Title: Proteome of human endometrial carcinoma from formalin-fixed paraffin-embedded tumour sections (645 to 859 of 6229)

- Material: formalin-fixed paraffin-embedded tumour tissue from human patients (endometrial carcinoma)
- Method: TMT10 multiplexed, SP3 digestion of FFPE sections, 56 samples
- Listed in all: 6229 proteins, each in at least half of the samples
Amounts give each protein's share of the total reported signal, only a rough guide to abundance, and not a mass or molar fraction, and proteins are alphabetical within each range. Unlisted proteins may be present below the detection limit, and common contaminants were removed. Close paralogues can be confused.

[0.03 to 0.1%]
- ACAA2 – 3-ketoacyl-CoA thiolase, mitochondrial
- ACO1 – Cytoplasmic aconitate hydratase
- ACTR1A – Alpha-centractin
- AFG3L2 – Mitochondrial inner membrane m-AAA protease component AFG3L2
- AHCYL1 – S-adenosylhomocysteine hydrolase-like protein 1
- ALDH1A1 – Aldehyde dehydrogenase 1A1
- ANP32A – Acidic leucine-rich nuclear phosphoprotein 32 family member A
- ANXA11 – Annexin A11
- AP2A1 – AP-2 complex subunit alpha-1
- AP2M1 – AP-2 complex subunit mu
- ARHGAP1 – Rho GTPase-activating protein 1
- ATP5PO – ATP synthase peripheral stalk subunit OSCP, mitochondrial
- ATP6V1B2 – V-type proton ATPase subunit B, brain isoform
- BCAM – Basal cell adhesion molecule
- BUB3 – Mitotic checkpoint protein BUB3
- CALM3 – Calmodulin-3
- CAPZB – F-actin-capping protein subunit beta
- CBR1 – Carbonyl reductase [NADPH] 1
- CD44 – CD44 antigen
- CDC42BPB – Serine/threonine-protein kinase MRCK beta
- CDH1 – Cadherin-1
- CLU – Clusterin
- CROCC – Rootletin
- CYFIP1 – Cytoplasmic FMR1-interacting protein 1
- DBNL – Drebrin-like protein
- DDB1 – DNA damage-binding protein 1
- DDX39B – Spliceosome RNA helicase DDX39B
- DIDO1 – Death-inducer obliterator 1
- DMD – Dystrophin
- DPP3 – Dipeptidyl peptidase 3
- DYNC1LI2 – Cytoplasmic dynein 1 light intermediate chain 2
- EIF3G – Eukaryotic translation initiation factor 3 subunit G
- EIF3H – Eukaryotic translation initiation factor 3 subunit H
- EIF4A3 – Eukaryotic initiation factor 4A-III
- EIF4G2 – Eukaryotic translation initiation factor 4 gamma 2
- EPS8L2 – Epidermal growth factor receptor kinase substrate 8-like protein 2
- ERLIN2 – Erlin-2
- ERP29 – Endoplasmic reticulum resident protein 29
- FUBP3 – Far upstream element-binding protein 3
- GSS – Glutathione synthetase
- HADH – Hydroxyacyl-coenzyme A dehydrogenase, mitochondrial
- HARS1 – Histidine--tRNA ligase, cytoplasmic
- HSPA2 – Heat shock-related 70 kDa protein 2
- IARS1 – Isoleucine--tRNA ligase, cytoplasmic
- KLC1 – Kinesin light chain 1
- KPNB1 – Importin subunit beta-1
- LAMA3 – Laminin subunit alpha-3
- LTBP2 – Latent-transforming growth factor beta-binding protein 2
- LUC7L2 – Putative RNA-binding protein Luc7-like 2
- MARCKS – Myristoylated alanine-rich C-kinase substrate
- MARS1 – Methionine--tRNA ligase, cytoplasmic
- MTA2 – Metastasis-associated protein MTA2
- MTREX – Exosome RNA helicase MTR4
- NACA – Nascent polypeptide-associated complex subunit alpha, muscle-specific form
- NARS1 – Asparagine--tRNA ligase, cytoplasmic
- NIBAN2 – Protein Niban 2
- NID1 – Nidogen-1
- NOP2 – 28S rRNA (cytosine(4447)-C(5))-methyltransferase
- NUP98 – Nuclear pore complex protein Nup98-Nup96
- OGDH – 2-oxoglutarate dehydrogenase complex component E1
- PAK2 – Serine/threonine-protein kinase PAK 2
- PDCD4 – Programmed cell death protein 4
- PDS5A – Sister chromatid cohesion protein PDS5 homolog A
- PFKP – ATP-dependent 6-phosphofructokinase, platelet type
- PITPNA – Phosphatidylinositol transfer protein alpha isoform
- PKP2 – Plakophilin-2
- PLEKHA5 – Pleckstrin homology domain-containing family A member 5
- PLXNB2 – Plexin-B2
- PRPF3 – U4/U6 small nuclear ribonucleoprotein Prp3
- PUF60 – Poly(U)-binding-splicing factor PUF60
- PYGL – Glycogen phosphorylase, liver form
- RAB7A – Ras-related protein Rab-7a
- RAD23B – UV excision repair protein RAD23 homolog B
- RAI14 – Ankycorbin
- RPL28 – Large ribosomal subunit protein eL28
- RPS13 – Small ribosomal subunit protein uS15
- RPS15A – Small ribosomal subunit protein uS8
- RPS18 – Small ribosomal subunit protein uS13
- RPS23 – Small ribosomal subunit protein uS12
- RUFY1 – RUN and FYVE domain-containing protein 1
- RUVBL1 – RuvB-like 1
- SAE1 – SUMO-activating enzyme subunit 1
- SART3 – Spliceosome associated factor 3, U4/U6 recycling protein
- SEPTIN11 – Septin-11
- SERPINB1 – Leukocyte elastase inhibitor
- SET – Protein SET
- SH3GL1 – Endophilin-A2
- SH3PXD2B – SH3 and PX domain-containing protein 2B
- SHMT2 – Serine hydroxymethyltransferase, mitochondrial
- SLTM – SAFB-like transcription modulator
- SMARCA5 – SWI/SNF-related matrix-associated actin-dependent regulator of chromatin subfamily A member 5
- SMARCC2 – SWI/SNF complex subunit SMARCC2
- SNRPD2 – Small nuclear ribonucleoprotein Sm D2
- SRRM1 – Serine/arginine repetitive matrix protein 1
- TOP1 – DNA topoisomerase 1
- TRAP1 – Heat shock protein 75 kDa, mitochondrial
- UBTF – Nucleolar transcription factor 1
- UFL1 – E3 UFM1-protein ligase 1
- UPF1 – Regulator of nonsense transcripts 1
- VCAN – Versican core protein
- YLPM1 – YLP motif-containing protein 1
- YWHAB – 14-3-3 protein beta/alpha
- ZC3HAV1 – Zinc finger CCCH-type antiviral protein 1
- ZFR – Zinc finger RNA-binding protein

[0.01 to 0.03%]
- ADD1 – Alpha-adducin
- AIMP1 – Aminoacyl tRNA synthase complex-interacting multifunctional protein 1
- AKR1B1 – Aldo-keto reductase family 1 member B1
- ANK3 – Ankyrin-3
- ANXA7 – Annexin A7
- AP3B1 – AP-3 complex subunit beta-1
- APEH – Acylamino-acid-releasing enzyme
- APEX1 – DNA repair nuclease/redox regulator APEX1
- ARFGAP3 – ADP-ribosylation factor GTPase-activating protein 3
- ARPC1B – Actin-related protein 2/3 complex subunit 1B
- ASPN – Asporin
- ASS1 – Argininosuccinate synthase
- ATP5PD – ATP synthase peripheral stalk subunit d, mitochondrial
- BOD1L1 – Biorientation of chromosomes in cell division protein 1-like 1
- C4A – Complement C4-A
- CDC5L – Cell division cycle 5-like protein
- CGN – Cingulin
- CHCHD3 – MICOS complex subunit MIC19
- CLIC1 – Chloride intracellular channel protein 1
- CLINT1 – Clathrin interactor 1
- CNBP – CCHC-type zinc finger nucleic acid binding protein
- CNOT1 – CCR4-NOT transcription complex subunit 1
- CPSF6 – Cleavage and polyadenylation specificity factor subunit 6
- DBT – Lipoamide acyltransferase component of branched-chain alpha-keto acid dehydrogenase complex, mitochondrial
- DDAH2 – Putative hydrolase DDAH2
- DLAT – Dihydrolipoyllysine-residue acetyltransferase component of pyruvate dehydrogenase complex, mitochondrial
- EIF2S1 – Eukaryotic translation initiation factor 2 subunit 1
- EIF3B – Eukaryotic translation initiation factor 3 subunit B
- EIF4E – Eukaryotic translation initiation factor 4E
- ERP44 – Endoplasmic reticulum resident protein 44
- ESD – S-formylglutathione hydrolase
- FAM3C – Protein FAM3C
- FBL – rRNA 2'-O-methyltransferase fibrillarin
- FERMT2 – Fermitin family homolog 2
- FHL1 – Four and a half LIM domains protein 1
- FKBP3 – Peptidyl-prolyl cis-trans isomerase FKBP3
- FUS – RNA-binding protein FUS
- FYCO1 – FYVE and coiled-coil domain-containing protein 1
- G3BP1 – Ras GTPase-activating protein-binding protein 1
- GBP1 – Guanylate-binding protein 1
- GMPS – GMP synthase [glutamine-hydrolyzing]
- HCLS1 – Hematopoietic lineage cell-specific protein
- HNRNPAB – Heterogeneous nuclear ribonucleoprotein A/B
- HSD17B10 – 3-hydroxyacyl-CoA dehydrogenase type-2
- IMPDH2 – Inosine-5'-monophosphate dehydrogenase 2
- ITGA1 – Integrin alpha-1
- ITIH2 – Inter-alpha-trypsin inhibitor heavy chain H2
- ITIH4 – Inter-alpha-trypsin inhibitor heavy chain H4
- KNG1 – Kininogen-1
- LAMA2 – Laminin subunit alpha-2
- LGALS3 – Galectin-3
- LUC7L3 – Luc7-like protein 3
- MAGED2 – Melanoma-associated antigen D2
- MAOB – Amine oxidase [flavin-containing] B
- MAT2A – S-adenosylmethionine synthase isoform type-2
- MCCC2 – Methylcrotonoyl-CoA carboxylase beta chain, mitochondrial
- MCM2 – DNA replication licensing factor MCM2
- MCM3 – DNA replication licensing factor MCM3
- MCM4 – DNA replication licensing factor MCM4
- MCM6 – DNA replication licensing factor MCM6
- MSH6 – DNA mismatch repair protein Msh6
- NAP1L4 – Nucleosome assembly protein 1-like 4
- NEDD8 – Ubiquitin-like protein NEDD8
- NID2 – Nidogen-2
- NME2 – Nucleoside diphosphate kinase B
- PAICS – Bifunctional phosphoribosylaminoimidazole carboxylase/phosphoribosylaminoimidazole succinocarboxamide synthetase
- PFAS – Phosphoribosylformylglycinamidine synthase
- PGM5 – Phosphoglucomutase-like protein 5
- PRKAR1A – cAMP-dependent protein kinase type I-alpha regulatory subunit
- PRP4K – Serine/threonine-protein kinase PRP4 homolog
- PRPF40A – Pre-mRNA-processing factor 40 homolog A
- PRRC2A – Protein PRRC2A
- PSAT1 – Phosphoserine aminotransferase
- PSMA2 – Proteasome subunit alpha type-2
- PSMA6 – Proteasome subunit alpha type-6
- QARS1 – Glutamine--tRNA ligase
- RARS1 – Arginine--tRNA ligase, cytoplasmic
- RBM10 – RNA-binding protein 10
- RBM28 – RNA-binding protein 28
- RNF40 – E3 ubiquitin-protein ligase BRE1B
- ROCK1 – Rho-associated protein kinase 1
- RPL18A – Large ribosomal subunit protein eL20
- RPL22 – Large ribosomal subunit protein eL22
- RPL34 – Large ribosomal subunit protein eL34
- RPN2 – Dolichyl-diphosphooligosaccharide--protein glycosyltransferase subunit 2
- RPS16 – Small ribosomal subunit protein uS9
- RPS8 – Small ribosomal subunit protein eS8
- RSU1 – Ras suppressor protein 1
- S100A11 – Protein S100-A11
- SERPINA3 – Alpha-1-antichymotrypsin
- SERPINC1 – Antithrombin-III
- SFN – 14-3-3 protein sigma
- SLC25A13 – Electrogenic aspartate/glutamate antiporter SLC25A13, mitochondrial
- SNX2 – Sorting nexin-2
- SRP54 – Signal recognition particle subunit SRP54
- SRP72 – Signal recognition particle subunit SRP72
- STOML2 – Stomatin-like protein 2, mitochondrial
- TARDBP – TAR DNA-binding protein 43
- THUMPD1 – THUMP domain-containing protein 1
- TMOD3 – Tropomodulin-3
- TOR1AIP1 – Torsin-1A-interacting protein 1
- TPD52L2 – Tumor protein D54
- TRIP12 – E3 ubiquitin-protein ligase TRIP12
- TUBB6 – Tubulin beta-6 chain
- TXN – Thioredoxin
- TXNDC5 – Thioredoxin domain-containing protein 5
- U2AF2 – Splicing factor U2AF 65 kDa subunit
- USP7 – Ubiquitin carboxyl-terminal hydrolase 7
- XPNPEP1 – Xaa-Pro aminopeptidase 1
- ZC3H11A – Zinc finger CCCH domain-containing protein 11A
- ZNF185 – Zinc finger protein 185